**F10G2.1, UPF0376 protein F10G2.1, Caenorhabditis elegans**

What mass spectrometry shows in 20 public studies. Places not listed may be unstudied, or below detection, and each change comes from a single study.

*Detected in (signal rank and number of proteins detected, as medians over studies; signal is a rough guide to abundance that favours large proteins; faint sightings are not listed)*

  whole animal [#1200 of 3300 (2 studies, 1100 to 1300)]
  adult worm [#1000 of 1900 (1 study)]
  whole organism [#1700 of 4100 (4 studies, 1400 to 2000)]
  young adult [#2200 of 5200 (2 studies, 1600 to 2800)]
  whole body [#2300 of 5100 (7 studies, 910 to 2900)]
  larva [#1900 of 3300 (1 study)]
  dauer larva [#2200 of 3100 (1 study)]
  L4 larva [#3100 of 6000 (1 study)]

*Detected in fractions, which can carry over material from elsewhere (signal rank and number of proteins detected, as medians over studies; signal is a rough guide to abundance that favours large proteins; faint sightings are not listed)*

  whole-animal lysate, soluble fraction [#860 of 4000 (1 study)]

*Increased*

  single whole adult Caenorhabditis elegans worms; adult day 5 vs adult day 1: 2-fold (n=11)

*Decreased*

  single whole aged Caenorhabditis elegans worms; mobility class C vs mobility class A: quantified only in Class A (n=10)
  single whole aged Caenorhabditis elegans worms; mobility class C vs mobility class B: quantified only in Class B (n=10)
  whole adult Caenorhabditis elegans worms fed E. coli HT115; ncl-1 RNAi vs control RNAi at adult day 12: 1.6-fold (n=5)
  whole 4-day-old adult Caenorhabditis elegans EG1285 unc-47p::GFP GABAergic reporter worms; 200 µg/mL silica nanoparticles vs water mock control: 1.5-fold (n=6)

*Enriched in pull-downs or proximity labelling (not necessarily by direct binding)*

  streptavidin pull-downs from Caenorhabditis elegans worms; UFD-3 TurboID pull-down vs no TurboID control: 8.2-fold (n=3)